Chlamydomonas reinhardtii CHLRE_12g548000v5 (BP28 C-terminal domain-containing protein)

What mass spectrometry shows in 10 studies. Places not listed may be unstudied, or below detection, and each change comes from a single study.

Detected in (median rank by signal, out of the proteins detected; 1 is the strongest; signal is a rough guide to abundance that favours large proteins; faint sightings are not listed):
cultured cells; no. 1500 of 3500 (8 studies, middle half 1400 to 2200)

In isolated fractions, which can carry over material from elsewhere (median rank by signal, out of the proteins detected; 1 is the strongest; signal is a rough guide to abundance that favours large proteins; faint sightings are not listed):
cultured cells, nucleus; no. 78 of 460 (1 study)
cultured cells, membranes; no. 290 of 1800 (1 study)